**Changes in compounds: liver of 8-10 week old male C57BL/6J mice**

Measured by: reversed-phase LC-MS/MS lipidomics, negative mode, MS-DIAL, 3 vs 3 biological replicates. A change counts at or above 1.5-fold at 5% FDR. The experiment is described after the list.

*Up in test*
  PI 18:0_20:2	9.9×, 3/3 agree
  PI 16:0_20:5	8.9×, 3/3 agree
  PI 18:1_20:5	8×, 3/3 agree
  LPI 20:5	7.2×, 3/3 agree
  PI 17:0_20:5	6.6×, 3/3 agree
  PI 42:5	6.6×, 3/3 agree
  PI 18:0_20:5	5.7×, 3/3 agree
  PG 18:2_18:2	4.7×, 3/3 agree
  PG 18:1_18:1	4.3×, 3/3 agree
  PI 19:1_20:5	4.3×, 3/3 agree
  PI 18:1_22:5	4.2×, 3/3 agree
  DLCL 32:0	4.2×, 3/3 agree
  PE O-16:1/18:2	3.9×, 3/3 agree
  FA 24:5	3.8×, 3/3 agree
  PI 18:0_22:5	3.7×, 3/3 agree
  SL m17:0/15:0	3.7×, 3/3 agree
  OxPI 18:0_18:3;O	3.7×, 3/3 agree
  PG 18:1_18:2	3.6×, 3/3 agree
  FA 26:5	3.6×, 3/3 agree
  PI 18:0_18:2	3.6×, 3/3 agree
  PI 18:0_18:1	3.6×, 3/3 agree
  Cer 18:1;O2/24:5	3.5×, 3/3 agree
  PS 18:0_18:2	3.3×, 3/3 agree
  PG 18:1_22:6	3.3×, 3/3 agree
  PE O-16:1/20:5	3.2×, 3/3 agree
  SL m17:0/16:0	3.1×, 3/3 agree
  PG 18:1_20:2	3×, 3/3 agree
  PI 19:0_18:2	2.9×, 3/3 agree
  PS 16:0_18:2	2.9×, 3/3 agree
  LPI 22:5	2.7×, 3/3 agree
  PC 20:1_18:2	2.7×, 3/3 agree
  PG 16:1_22:6	2.7×, 3/3 agree
  PC 18:2_24:5	2.6×, 3/3 agree
  LPI 18:1	2.6×, 3/3 agree
  FA 20:2	2.5×, 3/3 agree
  PI 40:9	2.5×, 3/3 agree
  PE 16:1_20:5	2.4×, 3/3 agree
  PE 19:0_20:5	2.3×, 3/3 agree
  PG 18:2_22:6	2.3×, 3/3 agree
  PI 16:0_16:2	2.3×, 3/3 agree
  PI 17:1_20:4	2.3×, 3/3 agree
  DGGA 18:1_18:2	2.3×, 3/3 agree
  LPG 18:2	2.3×, 3/3 agree
  HexCer 18:1;O2/16:0	2.2×, 3/3 agree
  PI 16:1_20:5	2.2×, 3/3 agree
  LPE 20:5	2.1×, 3/3 agree
  OxPI 18:0_20:5;O	2.1×, 3/3 agree
  LPC 20:1	2.1×, 3/3 agree
  PI 18:2_20:5	2.1×, 3/3 agree
  LPI 16:0	2.1×, 3/3 agree
  HexCer 42:3;O2	2×, 3/3 agree
  PS 16:0_20:5	2×, 3/3 agree
  PE 16:1_18:2	2×, 3/3 agree
  LPC 20:2	2×, 3/3 agree
  LPG 18:1	2×, 3/3 agree
  PC O-18:1_18:2	1.9×, 3/3 agree
  PC 18:1_18:1	1.9×, 3/3 agree
  DGGA 16:0_18:2	1.9×, 3/3 agree
  PC 18:1_18:2	1.9×, 3/3 agree
  PE 16:0_20:5	1.9×, 3/3 agree
  LPE 18:2	1.9×, 3/3 agree
  PC 19:1_18:2	1.9×, 3/3 agree
  PS 18:0_22:5	1.9×, 3/3 agree
  PC 19:0_18:2	1.9×, 3/3 agree
  PS 18:1_22:6	1.8×, 3/3 agree
  PE 18:0_20:5	1.8×, 3/3 agree
  PE 17:1_18:2	1.8×, 3/3 agree
  HexCer 18:1;O2/24:1	1.8×, 3/3 agree
  PE 19:1_18:2	1.8×, 3/3 agree
  PA 16:0_18:2	1.8×, 3/3 agree
  PE 18:1_18:2	1.8×, 3/3 agree
  PE O-18:1_20:5	1.7×, 3/3 agree
  PE 16:0_18:1	1.7×, 3/3 agree
  CL 16:0_18:2_18:0_18:2	1.7×, 3/3 agree
  PE 16:0_18:2	1.7×, 3/3 agree
  PE O-18:2/22:5	1.7×, 3/3 agree
  LPI 18:0	1.6×, 3/3 agree
  PE 18:1_20:1	1.6×, 3/3 agree
  LPC 18:2	1.6×, 3/3 agree
  PE 17:0_22:5	1.6×, 3/3 agree
  PG 18:1_20:5	1.6×, 3/3 agree
  FA 24:1	1.6×, 3/3 agree
  LPC 18:1	1.6×, 3/3 agree
  PE 18:0_24:5	1.6×, 3/3 agree
  PE 18:0_18:2	1.6×, 3/3 agree
  PE 18:1_22:5	1.6×, 3/3 agree
  PE O-18:2/20:5	1.6×, 3/3 agree
  PG 18:3_22:6	1.5×, 3/3 agree
  Cer 18:1;O2/16:0	1.5×, 3/3 agree
  FA 22:2	1.5×, 3/3 agree
  PC 18:0_18:2	1.5×, 3/3 agree

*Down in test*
  PC 18:0_20:4	12×, 3/3 agree
  PC 20:0_20:3	11×, 3/3 agree
  PC 20:0_20:4	11×, 3/3 agree
  PC 16:0_20:4	11×, 3/3 agree
  LPC 20:4	10×, 3/3 agree
  PE 20:0_20:4	7.6×, 3/3 agree
  PC 17:0_20:4	6.8×, 3/3 agree
  PE O-18:1/20:4	6.7×, 3/3 agree
  PC 16:0_18:3	6.5×, 3/3 agree
  PC 18:0_20:3	6.5×, 3/3 agree
  PC 19:0_20:4	5.6×, 3/3 agree
  PE O-16:1/20:4	5.6×, 3/3 agree
  LPE 20:4	5.3×, 3/3 agree
  PC O-16:0/20:4	5.3×, 3/3 agree
  FA 20:4	5.2×, 3/3 agree
  PC 16:0_20:3	5.1×, 3/3 agree
  PE 16:0_20:4	4.6×, 3/3 agree
  LPC 20:3	4.6×, 3/3 agree
  PE 17:0_20:4	4.5×, 3/3 agree
  LPS 20:4	4.5×, 3/3 agree
  PC O-16:1/20:4	4.5×, 3/3 agree
  PC 17:0_20:3	4.2×, 3/3 agree
  PS 16:0_20:4	4.1×, 3/3 agree
  PS 18:0_20:4	4×, 3/3 agree
  PE 18:0_20:4	3.6×, 3/3 agree
  FA 24:6	3.2×, 3/3 agree
  PE 20:3_22:6	3.1×, 3/3 agree
  PE 19:0_20:4	3×, 3/3 agree
  PG 18:0_20:4	3×, 3/3 agree
  PE 20:0_22:6	3×, 3/3 agree
  PC 20:1_20:3	3×, 3/3 agree
  PS 20:4_22:6	2.9×, 3/3 agree
  SM 18:1;O2/22:0	2.8×, 3/3 agree
  PC O-18:1/20:4	2.8×, 3/3 agree
  PS 18:0_20:3	2.7×, 3/3 agree
  PE O-20:1_20:4	2.7×, 3/3 agree
  LPI 20:4	2.7×, 3/3 agree
  PS 17:0_20:4	2.6×, 3/3 agree
  PE 18:1_20:4	2.6×, 3/3 agree
  Cer 18:2;O2/22:0	2.6×, 3/3 agree
  PC 17:0_22:6	2.5×, 3/3 agree
  PI 17:0_20:4	2.4×, 3/3 agree
  PI 16:0_20:4	2.4×, 3/3 agree
  PS 39:3	2.3×, 3/3 agree
  SM 39:1;O2	2.3×, 3/3 agree
  Cer 18:1;O2/22:0	2.3×, 3/3 agree
  FA 20:3	2.3×, 3/3 agree
  SL m17:0/17:0+O	2.3×, 3/3 agree
  CL 18:2_18:2_18:2_22:6	2.2×, 3/3 agree
  PC 18:2_20:4	2.1×, 3/3 agree
  PS 20:4_20:4	2.1×, 3/3 agree
  PC 18:1_20:4	2.1×, 3/3 agree
  FA 22:4	2×, 3/3 agree
  Cer 17:1;O2/22:0	2×, 3/3 agree
  PC 17:1_20:4	2×, 3/3 agree
  SM 16:0;O2/22:1	1.9×, 3/3 agree
  PE 18:2_22:6	1.9×, 3/3 agree
  PI 18:0_20:4	1.9×, 3/3 agree
  PG 22:6_22:6	1.9×, 3/3 agree
  PS 17:0_22:6	1.9×, 3/3 agree
  PE O-20:1/22:6	1.9×, 3/3 agree
  PE 17:0_22:6	1.8×, 3/3 agree
  PE O-18:1/22:6	1.8×, 3/3 agree
  SM 18:1;O2/24:0	1.8×, 3/3 agree
  PC 18:0_22:6	1.8×, 3/3 agree
  PE 17:1_20:4	1.8×, 3/3 agree
  CL 36:4_42:11	1.8×, 3/3 agree
  PI 19:0_20:4	1.8×, 3/3 agree
  LPC 22:6	1.8×, 3/3 agree
  FA 18:4	1.7×, 3/3 agree
  SM 41:2;O2	1.7×, 3/3 agree
  PE 15:0_22:6	1.7×, 3/3 agree
  PE 18:1_20:3	1.7×, 3/3 agree
  PE 17:1_22:6	1.6×, 3/3 agree
  SM 41:1;O2	1.6×, 3/3 agree
  PE 18:3_22:6	1.6×, 3/3 agree
  PI O-18:1/20:4	1.6×, 3/3 agree
  CL 18:2_18:2_18:2_20:3	1.6×, 3/3 agree
  PE 18:0_22:6	1.6×, 3/3 agree
  CL 18:2_18:2_18:2_22:5	1.6×, 3/3 agree
  PC 15:0_18:2	1.5×, 3/3 agree
  PC O-26:1/22:6	1.5×, 3/3 agree
  PG 16:0_22:6	1.5×, 3/3 agree
  PE 18:0_20:3	1.5×, 3/3 agree
  OxPC 18:0_22:5;O	1.5×, 3/3 agree

The two groups: Fads2 knockout vs wild type. Livers from young adult male C57BL/6J mice lacking Fads2 were compared with livers from wild-type mice by reversed-phase lipidomics in negative ion mode. Fads2 encodes delta-6 fatty acid desaturase, the rate-limiting enzyme that converts dietary linoleic and alpha-linolenic acids into long-chain polyunsaturated fatty acids such as arachidonic acid (20:4) and docosahexaenoic acid (22:6).

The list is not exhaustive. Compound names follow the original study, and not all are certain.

Arachidonate-containing phospholipids fall sharply, with PC 18:0_20:4 and PC 16:0_20:4 each about 11–12-fold lower, along with free FA 20:4 and LPC 20:4. Phosphatidylinositols carrying 20:2, 20:5 or 22:5 chains rise instead, which suggests the fatty acid supply is rerouted through other desaturation steps. Chain annotations give carbon number and double-bond count only, so species labelled 20:5 or 22:5 in the knockout may be unusual positional isomers rather than the familiar omega-3 acids.